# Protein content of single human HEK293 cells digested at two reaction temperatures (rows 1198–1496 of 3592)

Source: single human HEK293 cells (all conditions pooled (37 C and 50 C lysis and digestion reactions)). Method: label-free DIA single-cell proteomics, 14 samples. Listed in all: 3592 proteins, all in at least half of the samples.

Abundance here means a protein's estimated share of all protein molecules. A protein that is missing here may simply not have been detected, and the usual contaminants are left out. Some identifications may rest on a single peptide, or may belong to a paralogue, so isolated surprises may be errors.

- NDUFS3 (NADH dehydrogenase [ubiquinone] iron-sulfur protein 3, mitochondrial): 81 ppm, detected in 7 of 14
- PRDX4 (Peroxiredoxin-4): 81 ppm, detected in 11 of 14
- NFU1 (NFU1 iron-sulfur cluster scaffold homolog, mitochondrial): 80 ppm
- RPS19BP1 (Active regulator of SIRT1): 80 ppm
- TSPAN3 (Tetraspanin-3): 80 ppm
- ESF1 (ESF1 homolog): 80 ppm, detected in 11 of 14
- ATF6B (Cyclic AMP-dependent transcription factor ATF-6 beta): 80 ppm, detected in 13 of 14
- FARSA (Phenylalanine--tRNA ligase alpha subunit): 80 ppm, detected in 7 of 14
- WDR43 (WD repeat-containing protein 43): 79 ppm, detected in 10 of 14
- COPS3 (COP9 signalosome complex subunit 3): 79 ppm, detected in 10 of 14
- MIEN1 (Migration and invasion enhancer 1): 79 ppm, detected in 10 of 14
- ATAD3B (ATPase family AAA domain-containing protein 3B): 79 ppm, detected in 13 of 14
- ZMAT2 (Zinc finger matrin-type protein 2): 79 ppm
- UFD1 (Ubiquitin recognition factor in ER-associated degradation protein 1): 79 ppm, detected in 9 of 14
- CDK11B (Cyclin-dependent kinase 11B): 79 ppm
- CMC2 (COX assembly mitochondrial protein 2 homolog): 79 ppm
- CSNK2A2 (Casein kinase II subunit alpha'): 79 ppm, detected in 11 of 14
- ANXA4 (Annexin A4): 79 ppm, detected in 10 of 14
- INIP (SOSS complex subunit C): 79 ppm
- MCRIP1 (Mapk-regulated corepressor-interacting protein 1): 79 ppm, detected in 13 of 14
- CISD2 (CDGSH iron-sulfur domain-containing protein 2): 78 ppm
- ECHS1 (Enoyl-CoA hydratase, mitochondrial): 78 ppm, detected in 12 of 14
- PRKACA (cAMP-dependent protein kinase catalytic subunit alpha): 78 ppm, detected in 11 of 14
- ARFGAP2 (ADP-ribosylation factor GTPase-activating protein 2): 78 ppm, detected in 12 of 14
- RHEB (GTP-binding protein Rheb): 78 ppm, detected in 13 of 14
- CYP51A1 (Lanosterol 14-alpha demethylase): 78 ppm, detected in 8 of 14
- PLD3 (5'-3' exonuclease PLD3): 77 ppm, detected in 12 of 14
- RTRAF (RNA transcription, translation and transport factor protein): 77 ppm, detected in 8 of 14
- TMEM11 (Transmembrane protein 11, mitochondrial): 77 ppm
- MMTAG2 (Multiple myeloma tumor-associated protein 2): 77 ppm, detected in 10 of 14
- FXN (Frataxin, mitochondrial): 77 ppm
- PAPSS2 (Bifunctional 3'-phosphoadenosine 5'-phosphosulfate synthase 2): 77 ppm, detected in 12 of 14
- UPF2 (Regulator of nonsense transcripts 2): 77 ppm, detected in 10 of 14
- NUDT2 (Bis(5'-nucleosyl)-tetraphosphatase [asymmetrical]): 77 ppm
- FKBP10 (Peptidyl-prolyl cis-trans isomerase FKBP10): 77 ppm
- AFG3L2 (Mitochondrial inner membrane m-AAA protease component AFG3L2): 77 ppm, detected in 8 of 14
- LRRC40 (Leucine-rich repeat-containing protein 40): 77 ppm, detected in 9 of 14
- TACO1 (Translational activator of cytochrome c oxidase 1): 77 ppm, detected in 12 of 14
- PRPS1 (Ribose-phosphate pyrophosphokinase 1): 77 ppm, detected in 10 of 14
- MAPK1 (Mitogen-activated protein kinase 1): 76 ppm, detected in 7 of 14
- NELFA (Negative elongation factor A): 76 ppm, detected in 13 of 14
- TM9SF4 (Transmembrane 9 superfamily member 4): 76 ppm
- DPYSL2 (Dihydropyrimidinase-related protein 2): 76 ppm, detected in 10 of 14
- ADAR (Double-stranded RNA-specific adenosine deaminase): 76 ppm, detected in 9 of 14
- GOT2 (Aspartate aminotransferase, mitochondrial): 76 ppm, detected in 13 of 14
- PAPSS1 (Bifunctional 3'-phosphoadenosine 5'-phosphosulfate synthase 1): 76 ppm, detected in 10 of 14
- PTRH2 (Peptidyl-tRNA hydrolase 2, mitochondrial): 76 ppm, detected in 13 of 14
- TMEM70 (Transmembrane protein 70, mitochondrial): 75 ppm
- PSMD10 (26S proteasome non-ATPase regulatory subunit 10): 75 ppm, detected in 10 of 14
- YES1 (Tyrosine-protein kinase Yes): 75 ppm, detected in 13 of 14
- RALB (Ras-related protein Ral-B): 75 ppm, detected in 13 of 14
- FIP1L1 (Pre-mRNA 3'-end-processing factor FIP1): 75 ppm, detected in 13 of 14
- UHRF1 (E3 ubiquitin-protein ligase UHRF1): 75 ppm, detected in 12 of 14
- MRPS21 (Small ribosomal subunit protein bS21m): 75 ppm
- EIF5B (Eukaryotic translation initiation factor 5B): 75 ppm, detected in 9 of 14
- LAMTOR1 (Ragulator complex protein LAMTOR1): 75 ppm, detected in 13 of 14
- AAMDC (Mth938 domain-containing protein): 75 ppm, detected in 12 of 14
- SEPTIN2 (Septin-2): 75 ppm, detected in 9 of 14
- RAB21 (Ras-related protein Rab-21): 74 ppm, detected in 12 of 14
- AP3D1 (AP-3 complex subunit delta-1): 74 ppm, detected in 12 of 14
- POP4 (Ribonuclease P protein subunit p29): 74 ppm, detected in 13 of 14
- SLC35B2 (Adenosine 3'-phospho 5'-phosphosulfate transporter 1): 74 ppm
- DNAJC19 (Mitochondrial import inner membrane translocase subunit TIM14): 74 ppm, detected in 13 of 14
- TMEM167A (Protein kish-A): 74 ppm, detected in 12 of 14
- FAHD1 (Oxaloacetate tautomerase FAHD1, mitochondrial): 74 ppm, detected in 13 of 14
- CPSF2 (Cleavage and polyadenylation specificity factor subunit 2): 74 ppm
- SAFB (Scaffold attachment factor B1): 74 ppm, detected in 7 of 14
- UMPS (Uridine 5'-monophosphate synthase): 74 ppm, detected in 7 of 14
- CORO1C (Coronin-1C): 74 ppm
- GFUS (GDP-L-fucose synthase): 74 ppm
- GNA11 (Guanine nucleotide-binding protein subunit alpha-11): 74 ppm, detected in 12 of 14
- PPCS (Phosphopantothenate--cysteine ligase): 74 ppm, detected in 12 of 14
- UTP3 (Something about silencing protein 10): 73 ppm, detected in 13 of 14
- SRP54 (Signal recognition particle subunit SRP54): 73 ppm, detected in 8 of 14
- VAMP7 (Vesicle-associated membrane protein 7): 73 ppm, detected in 12 of 14
- NDUFB9 (NADH dehydrogenase [ubiquinone] 1 beta subcomplex subunit 9): 73 ppm
- NDUFV1 (NADH dehydrogenase [ubiquinone] flavoprotein 1, mitochondrial): 73 ppm, detected in 13 of 14
- TEX264 (Testis-expressed protein 264): 73 ppm, detected in 12 of 14
- SNAP29 (Synaptosomal-associated protein 29): 73 ppm, detected in 9 of 14
- MRPL50 (Large ribosomal subunit protein mL50): 73 ppm
- TXLNG (Gamma-taxilin): 73 ppm, detected in 8 of 14
- CDK6 (Cyclin-dependent kinase 6): 73 ppm, detected in 11 of 14
- NIP7 (60S ribosome subunit biogenesis protein NIP7 homolog): 73 ppm, detected in 12 of 14
- BCAS2 (Pre-mRNA-splicing factor SPF27): 73 ppm, detected in 12 of 14
- MARCHF9 (E3 ubiquitin-protein ligase MARCHF9): 73 ppm, detected in 13 of 14
- AMOTL1 (Angiomotin-like protein 1): 73 ppm, detected in 8 of 14
- CDIPT (CDP-diacylglycerol--inositol 3-phosphatidyltransferase): 73 ppm
- DHX30 (ATP-dependent RNA helicase DHX30): 73 ppm, detected in 10 of 14
- MIEF1 (Mitochondrial ribosome and complex I assembly factor AltMIEF1): 73 ppm, detected in 13 of 14
- MRPL40 (Large ribosomal subunit protein mL40): 73 ppm
- MRPL47 (Large ribosomal subunit protein uL29m): 73 ppm, detected in 11 of 14
- RPS6KA3 (Ribosomal protein S6 kinase alpha-3): 72 ppm, detected in 11 of 14
- CCDC86 (Coiled-coil domain-containing protein 86): 72 ppm, detected in 12 of 14
- DCAF13 (DDB1- and CUL4-associated factor 13): 72 ppm, detected in 12 of 14
- FHL1 (Four and a half LIM domains protein 1): 72 ppm
- NOSIP (Nitric oxide synthase-interacting protein): 72 ppm
- ACAD9 (Complex I assembly factor ACAD9, mitochondrial): 72 ppm, detected in 12 of 14
- TMEM126A (Transmembrane protein 126A): 72 ppm, detected in 12 of 14
- QDPR (Dihydropteridine reductase): 72 ppm
- POLR2H (DNA-directed RNA polymerases I, II, and III subunit RPABC3): 72 ppm
- IPO4 (Importin-4): 72 ppm, detected in 8 of 14
- ARL6IP4 (ADP-ribosylation factor-like protein 6-interacting protein 4): 72 ppm
- OSGEP (tRNA N6-adenosine threonylcarbamoyltransferase): 72 ppm, detected in 12 of 14
- UTP18 (U3 small nucleolar RNA-associated protein 18 homolog): 71 ppm, detected in 10 of 14
- LARP4B (La-related protein 4B): 71 ppm
- CNP (2',3'-cyclic-nucleotide 3'-phosphodiesterase): 71 ppm, detected in 8 of 14
- TCEAL4 (Transcription elongation factor A protein-like 4): 71 ppm, detected in 11 of 14
- KPNB1 (Importin subunit beta-1): 71 ppm, detected in 8 of 14
- LRRC47 (Leucine-rich repeat-containing protein 47): 71 ppm, detected in 7 of 14
- TIMM23 (Mitochondrial import inner membrane translocase subunit Tim23): 71 ppm, detected in 11 of 14
- ATP6V1B2 (V-type proton ATPase subunit B, brain isoform): 71 ppm, detected in 7 of 14
- SDAD1 (Protein SDA1 homolog): 71 ppm, detected in 8 of 14
- RAB4A (Ras-related protein Rab-4A): 71 ppm
- COLGALT1 (Procollagen galactosyltransferase 1): 71 ppm, detected in 9 of 14
- ERG28 (Ergosterol biosynthetic protein 28 homolog): 71 ppm, detected in 11 of 14
- TSR1 (Pre-rRNA-processing protein TSR1 homolog): 71 ppm, detected in 8 of 14
- PUS7 (Pseudouridylate synthase 7 homolog): 71 ppm, detected in 13 of 14
- MRPS18B (Small ribosomal subunit protein mS40): 70 ppm
- DNAJC11 (DnaJ homolog subfamily C member 11): 70 ppm
- FAM162A (Protein FAM162A): 70 ppm, detected in 13 of 14
- MBNL1 (Muscleblind-like protein 1): 70 ppm, detected in 13 of 14
- TRIP13 (Pachytene checkpoint protein 2 homolog): 70 ppm, detected in 11 of 14
- DARS2 (Aspartate--tRNA ligase, mitochondrial): 70 ppm, detected in 11 of 14
- YRDC (Threonylcarbamoyl-AMP synthase): 70 ppm
- CCAR2 (Cell cycle and apoptosis regulator protein 2): 70 ppm, detected in 10 of 14
- SORD (Sorbitol dehydrogenase): 70 ppm, detected in 11 of 14
- CPOX (Oxygen-dependent coproporphyrinogen-III oxidase, mitochondrial): 70 ppm
- OSBP (Oxysterol-binding protein 1): 70 ppm, detected in 11 of 14
- ARAF (Serine/threonine-protein kinase A-Raf): 69 ppm
- SMARCE1 (SWI/SNF-related matrix-associated actin-dependent regulator of chromatin subfamily E member 1): 69 ppm, detected in 10 of 14
- GPHN (Gephyrin): 69 ppm, detected in 12 of 14
- CTPS2 (CTP synthase 2): 69 ppm, detected in 9 of 14
- TP53I11 (Tumor protein p53-inducible protein 11): 69 ppm, detected in 13 of 14
- REXO2 (Oligoribonuclease, mitochondrial): 69 ppm, detected in 9 of 14
- SYNGR1 (Synaptogyrin-1): 69 ppm
- GHITM (Growth hormone-inducible transmembrane protein): 69 ppm
- MXRA7 (Matrix-remodeling-associated protein 7): 69 ppm
- HEBP2 (Heme-binding protein 2): 69 ppm, detected in 7 of 14
- PYCR1 (Pyrroline-5-carboxylate reductase 1, mitochondrial): 69 ppm
- NLE1 (Notchless protein homolog 1): 69 ppm
- UQCC1 (Ubiquinol-cytochrome c reductase complex assembly factor 1): 68 ppm, detected in 13 of 14
- TMED2 (Transmembrane emp24 domain-containing protein 2): 68 ppm, detected in 10 of 14
- PSME3IP1 (PSME3-interacting protein): 68 ppm
- RRP9 (U3 small nucleolar RNA-interacting protein 2): 68 ppm, detected in 8 of 14
- HK1 (Hexokinase-1): 68 ppm, detected in 7 of 14
- SACM1L (Phosphatidylinositol-3-phosphatase SAC1): 68 ppm, detected in 11 of 14
- BDH2 (Dehydrogenase/reductase SDR family member 6): 68 ppm
- QKI (KH domain-containing RNA-binding protein QKI): 68 ppm, detected in 7 of 14
- HGH1 (Protein HGH1 homolog): 68 ppm, detected in 13 of 14
- RNF181 (E3 ubiquitin-protein ligase RNF181): 68 ppm, detected in 11 of 14
- COPB1 (Coatomer subunit beta): 67 ppm, detected in 9 of 14
- PSPH (Phosphoserine phosphatase): 67 ppm, detected in 11 of 14
- COPS5 (COP9 signalosome complex subunit 5): 67 ppm, detected in 9 of 14
- TLE3 (Transducin-like enhancer protein 3): 67 ppm, detected in 13 of 14
- EPHX1 (Epoxide hydrolase 1): 67 ppm, detected in 9 of 14
- MRPS26 (Small ribosomal subunit protein mS26): 67 ppm, detected in 12 of 14
- TIMM10 (Mitochondrial import inner membrane translocase subunit Tim10): 67 ppm, detected in 12 of 14
- EXOSC6 (Exosome complex component MTR3): 67 ppm, detected in 7 of 14
- FOXK1 (Forkhead box protein K1): 67 ppm
- RAB5B (Ras-related protein Rab-5B): 67 ppm, detected in 13 of 14
- NFYA (Nuclear transcription factor Y subunit alpha): 67 ppm, detected in 13 of 14
- ARL8A (ADP-ribosylation factor-like protein 8A): 67 ppm
- FAM98B (Protein FAM98B): 67 ppm, detected in 13 of 14
- RCL1 (RNA 3'-terminal phosphate cyclase-like protein): 67 ppm, detected in 12 of 14
- GAPVD1 (GTPase-activating protein and VPS9 domain-containing protein 1): 67 ppm, detected in 13 of 14
- SFXN4 (Sideroflexin-4): 67 ppm, detected in 11 of 14
- THUMPD1 (THUMP domain-containing protein 1): 67 ppm, detected in 10 of 14
- HINT1 (Adenosine 5'-monophosphoramidase HINT1): 67 ppm, detected in 10 of 14
- IGF2BP2 (Insulin-like growth factor 2 mRNA-binding protein 2): 67 ppm, detected in 13 of 14
- NDRG3 (Protein NDRG3): 67 ppm, detected in 11 of 14
- NGDN (Neuroguidin): 67 ppm, detected in 10 of 14
- SCAMP3 (Secretory carrier-associated membrane protein 3): 66 ppm, detected in 9 of 14
- IPO9 (Importin-9): 66 ppm, detected in 11 of 14
- COX7C (Cytochrome c oxidase subunit 7C, mitochondrial): 66 ppm, detected in 13 of 14
- CAPNS1 (Calpain small subunit 1): 66 ppm, detected in 8 of 14
- NIPSNAP1 (Protein NipSnap homolog 1): 66 ppm, detected in 13 of 14
- TIMM44 (Mitochondrial import inner membrane translocase subunit TIM44): 66 ppm, detected in 8 of 14
- EDC4 (Enhancer of mRNA-decapping protein 4): 66 ppm, detected in 12 of 14
- RFC2 (Replication factor C subunit 2): 66 ppm, detected in 7 of 14
- LIN28B (Protein lin-28 homolog B): 66 ppm
- PRXL2A (Peroxiredoxin-like 2A): 66 ppm
- ECI2 (Enoyl-CoA delta isomerase 2): 66 ppm, detected in 13 of 14
- TOMM70 (Mitochondrial import receptor subunit TOM70): 66 ppm, detected in 10 of 14
- PPP5C (Serine/threonine-protein phosphatase 5): 66 ppm, detected in 10 of 14
- TARS2 (Threonine--tRNA ligase, mitochondrial): 66 ppm, detected in 12 of 14
- LYAR (Cell growth-regulating nucleolar protein): 65 ppm, detected in 7 of 14
- CHORDC1 (Cysteine and histidine-rich domain-containing protein 1): 65 ppm, detected in 7 of 14
- PLPBP (Pyridoxal phosphate homeostasis protein): 65 ppm, detected in 11 of 14
- AP1B1 (AP-1 complex subunit beta-1): 65 ppm, detected in 7 of 14
- ERO1A (ERO1-like protein alpha): 65 ppm, detected in 9 of 14
- TSN (Translin): 65 ppm, detected in 12 of 14
- KRI1 (Protein KRI1 homolog): 65 ppm, detected in 13 of 14
- GMNN (Geminin): 65 ppm, detected in 8 of 14
- ISYNA1 (Inositol-3-phosphate synthase 1): 65 ppm, detected in 13 of 14
- TIAL1 (Nucleolysin TIAR): 65 ppm
- MYG1 (MYG1 exonuclease): 65 ppm, detected in 12 of 14
- MPHOSPH6 (M-phase phosphoprotein 6): 65 ppm
- PTBP2 (Polypyrimidine tract-binding protein 2): 65 ppm, detected in 7 of 14
- PCYT1A (Choline-phosphate cytidylyltransferase A): 65 ppm
- SMIM12 (Small integral membrane protein 12): 65 ppm, detected in 13 of 14
- MT-CO3 (Cytochrome c oxidase subunit 3): 65 ppm
- ATP6V1H (V-type proton ATPase subunit H): 65 ppm
- AIMP2 (Aminoacyl tRNA synthase complex-interacting multifunctional protein 2): 65 ppm, detected in 13 of 14
- RBX1 (E3 ubiquitin-protein ligase RBX1): 64 ppm, detected in 10 of 14
- COL1A2 (Collagen alpha-2(I) chain): 64 ppm
- MSI2 (RNA-binding protein Musashi homolog 2): 64 ppm
- NLN (Neurolysin, mitochondrial): 64 ppm, detected in 11 of 14
- UBQLN4 (Ubiquilin-4): 64 ppm, detected in 10 of 14
- CD59 (CD59 glycoprotein): 64 ppm
- BAX (Apoptosis regulator BAX): 64 ppm, detected in 13 of 14
- RAP2B (Ras-related protein Rap-2b): 63 ppm, detected in 8 of 14
- APEH (Acylamino-acid-releasing enzyme): 63 ppm, detected in 10 of 14
- TOR1AIP1 (Torsin-1A-interacting protein 1): 63 ppm, detected in 10 of 14
- CHP1 (Calcineurin B homologous protein 1): 63 ppm, detected in 12 of 14
- DUSP3 (Dual specificity protein phosphatase 3): 63 ppm, detected in 13 of 14
- MSTO1 (Protein misato homolog 1): 63 ppm, detected in 13 of 14
- SH3GLB1 (Endophilin-B1): 63 ppm, detected in 13 of 14
- SAAL1 (Protein SAAL1): 63 ppm, detected in 13 of 14
- NANS (N-acetylneuraminate-9-phosphate synthase): 62 ppm, detected in 11 of 14
- SNRNP40 (U5 small nuclear ribonucleoprotein 40 kDa protein): 62 ppm, detected in 10 of 14
- MRPL15 (Large ribosomal subunit protein uL15m): 62 ppm, detected in 13 of 14
- PLIN3 (Perilipin-3): 62 ppm, detected in 13 of 14
- SLK (STE20-like serine/threonine-protein kinase): 62 ppm, detected in 9 of 14
- KIF2A (Kinesin-like protein KIF2A): 62 ppm, detected in 8 of 14
- PPP3CA (Protein phosphatase 3 catalytic subunit alpha): 62 ppm, detected in 13 of 14
- GDI1 (Rab GDP dissociation inhibitor alpha): 62 ppm, detected in 9 of 14
- SMS (Spermine synthase): 62 ppm, detected in 13 of 14
- NUCB1 (Nucleobindin-1): 62 ppm, detected in 7 of 14
- CDK9 (Cyclin-dependent kinase 9): 61 ppm, detected in 13 of 14
- PET100 (Protein PET100 homolog, mitochondrial): 61 ppm
- GSTM2 (Glutathione S-transferase Mu 2): 61 ppm
- DNAJA3 (DnaJ homolog subfamily A member 3, mitochondrial): 61 ppm, detected in 9 of 14
- ERGIC1 (Endoplasmic reticulum-Golgi intermediate compartment protein 1): 61 ppm, detected in 11 of 14
- NUDCD1 (NudC domain-containing protein 1): 61 ppm
- TWF2 (Twinfilin-2): 61 ppm
- UBQLN2 (Ubiquilin-2): 61 ppm, detected in 13 of 14
- GINS1 (DNA replication complex GINS protein PSF1): 61 ppm, detected in 13 of 14
- TPMT (Thiopurine S-methyltransferase): 61 ppm
- OXSR1 (Serine/threonine-protein kinase OSR1): 61 ppm, detected in 13 of 14
- TDP2 (Tyrosyl-DNA phosphodiesterase 2): 61 ppm
- OGA (Protein O-GlcNAcase): 61 ppm, detected in 11 of 14
- ERI3 (ERI1 exoribonuclease 3): 61 ppm
- SPART (Spartin): 61 ppm
- RBM27 (RNA-binding protein 27): 61 ppm, detected in 13 of 14
- ARPC5L (Actin-related protein 2/3 complex subunit 5-like protein): 61 ppm, detected in 13 of 14
- HAT1 (Histone acetyltransferase type B catalytic subunit): 61 ppm, detected in 11 of 14
- RBM42 (RNA-binding protein 42): 60 ppm, detected in 13 of 14
- KPNA3 (Importin subunit alpha-4): 60 ppm, detected in 11 of 14
- RNPEP (Aminopeptidase B): 60 ppm, detected in 8 of 14
- SDF2L1 (Stromal cell-derived factor 2-like protein 1): 60 ppm
- TP53RK (EKC/KEOPS complex subunit TP53RK): 60 ppm, detected in 12 of 14
- DDX42 (ATP-dependent RNA helicase DDX42): 60 ppm, detected in 8 of 14
- NDUFS6 (NADH dehydrogenase [ubiquinone] iron-sulfur protein 6, mitochondrial): 60 ppm, detected in 12 of 14
- NFS1 (Cysteine desulfurase): 60 ppm, detected in 11 of 14
- SETD7 (Histone-lysine N-methyltransferase SETD7): 60 ppm, detected in 10 of 14
- CCS (Copper chaperone for superoxide dismutase): 59 ppm
- SDCBP (Syntenin-1): 59 ppm, detected in 11 of 14
- CCDC43 (Coiled-coil domain-containing protein 43): 59 ppm, detected in 12 of 14
- UTP11 (Probable U3 small nucleolar RNA-associated protein 11): 59 ppm, detected in 12 of 14
- NCBP1 (Nuclear cap-binding protein subunit 1): 59 ppm, detected in 9 of 14
- VPS25 (Vacuolar protein-sorting-associated protein 25): 59 ppm
- RABGGTA (Geranylgeranyl transferase type-2 subunit alpha): 59 ppm
- ABT1 (Activator of basal transcription 1): 59 ppm, detected in 12 of 14
- GMFB (Glia maturation factor beta): 59 ppm, detected in 13 of 14
- AGPS (Alkyldihydroxyacetonephosphate synthase, peroxisomal): 59 ppm, detected in 11 of 14
- DPCD (Protein DPCD): 59 ppm
- GYG1 (Glycogenin-1): 59 ppm, detected in 13 of 14
- PDLIM7 (PDZ and LIM domain protein 7): 59 ppm, detected in 10 of 14
- NDUFA8 (NADH dehydrogenase [ubiquinone] 1 alpha subcomplex subunit 8): 59 ppm
- FLOT2 (Flotillin-2): 59 ppm, detected in 13 of 14
- GABARAP (Gamma-aminobutyric acid receptor-associated protein): 59 ppm, detected in 13 of 14
- NUDT16 (U8 snoRNA-decapping enzyme): 58 ppm, detected in 11 of 14
- GIPC1 (PDZ domain-containing protein GIPC1): 58 ppm
- SLC25A1 (Tricarboxylate transport protein, mitochondrial): 58 ppm, detected in 7 of 14
- EXOSC5 (Exosome complex component RRP46): 58 ppm, detected in 13 of 14
- EPB41 (Protein 4.1): 58 ppm, detected in 12 of 14
- NPLOC4 (Nuclear protein localization protein 4 homolog): 58 ppm, detected in 10 of 14
- POLR3K (DNA-directed RNA polymerase III subunit RPC10): 58 ppm, detected in 13 of 14
- MRPL48 (Large ribosomal subunit protein mL48): 58 ppm, detected in 10 of 14
- HMOX2 (Heme oxygenase 2): 58 ppm, detected in 11 of 14
- COX19 (Cytochrome c oxidase assembly protein COX19): 58 ppm, detected in 13 of 14
- GADD45GIP1 (Large ribosomal subunit protein mL64): 58 ppm
- NUDCD2 (NudC domain-containing protein 2): 58 ppm
- MTCH1 (Mitochondrial carrier homolog 1): 58 ppm, detected in 11 of 14
- MYBBP1A (Myb-binding protein 1A): 58 ppm, detected in 8 of 14
- SRSF11 (Serine/arginine-rich splicing factor 11): 58 ppm, detected in 13 of 14
- PCYOX1 (Prenylcysteine oxidase 1): 58 ppm
- MRPS6 (Small ribosomal subunit protein bS6m): 58 ppm
- DYNC1I2 (Cytoplasmic dynein 1 intermediate chain 2): 58 ppm, detected in 13 of 14
- TOR1AIP2 (Torsin-1A-interacting protein 2): 57 ppm, detected in 13 of 14
- PAAF1 (Proteasomal ATPase-associated factor 1): 57 ppm
- ATP5PF (ATP synthase peripheral stalk subunit F6, mitochondrial): 57 ppm, detected in 11 of 14
- IDH3B (Isocitrate dehydrogenase [NAD] subunit beta, mitochondrial): 57 ppm, detected in 8 of 14
- VPS4A (Vacuolar protein sorting-associated protein 4A): 57 ppm, detected in 11 of 14
- HSPA14 (Heat shock 70 kDa protein 14): 57 ppm, detected in 12 of 14
- PPP4R2 (Serine/threonine-protein phosphatase 4 regulatory subunit 2): 57 ppm, detected in 13 of 14
- C2orf49 (Ashwin): 57 ppm, detected in 11 of 14
- RRM2 (Ribonucleoside-diphosphate reductase subunit M2): 57 ppm, detected in 13 of 14
- EEFSEC (Selenocysteine-specific elongation factor): 57 ppm